A0A0D9S1U7 (Peptidyl-prolyl cis-trans isomerase D) in Chlorocebus sabaeus

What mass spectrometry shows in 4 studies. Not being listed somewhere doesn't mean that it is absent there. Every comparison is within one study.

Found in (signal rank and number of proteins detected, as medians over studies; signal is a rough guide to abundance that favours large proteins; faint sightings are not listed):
• COS-7 cells; #1000 of 7900 (1 study)
• Vero E6 cells (Chlorocebus sabaeus with Severe acute respiratory syndrome coronavirus 2); #950 of 4300 (3 studies, 730 to 1600)
• Vero E6 cells; #1800 of 4000 (1 study)